**Danio rerio bcl2l1 (bcl2-like 1)**

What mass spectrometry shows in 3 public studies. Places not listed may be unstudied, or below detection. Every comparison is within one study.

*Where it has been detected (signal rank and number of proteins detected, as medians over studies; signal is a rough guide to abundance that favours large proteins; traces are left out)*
- liver; no. 2000 of 5200 (1 study)
- sperm; no. 2900 of 4700 (1 study)
- ventricle; no. 3400 of 5000 (1 study)
- atrium; no. 3500 of 5300 (1 study)